# trpD Anthranilate phosphoribosyltransferase in Pseudomonas putida

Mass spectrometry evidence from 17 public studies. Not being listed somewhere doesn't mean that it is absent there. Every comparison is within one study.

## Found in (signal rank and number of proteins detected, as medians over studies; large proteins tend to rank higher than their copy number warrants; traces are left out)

  cultured cells; rank 610 of 2000 (16 studies, middle half 550 to 860)

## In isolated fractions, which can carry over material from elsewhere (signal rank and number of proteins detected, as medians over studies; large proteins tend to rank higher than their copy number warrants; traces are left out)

  cultured cells, membranes; rank 620 of 2400 (1 study)

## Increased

  acetate-evolved clone vs parental strain, both grown in 100 mM acetate — genome-reduced Pseudomonas putida KT2440 SEM1.4 cells grown on acetate minimal medium — 1.5x (n=4)

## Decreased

  48 h vs 8 h in deepwell plates — Pseudomonas putida KT2440 engineered strain 2595 — 1.6x (n=3)
  CRISPRi PP_0812+PP_0813 vs control strain — Pseudomonas putida KT2440 CRISPRi strains engineered for isoprenol production — 1.8x (n=3)
  CRISPRi PP_0813+PP_0814+PP_0815 vs control strain — Pseudomonas putida KT2440 CRISPRi strains engineered for isoprenol production — 1.9x (n=3)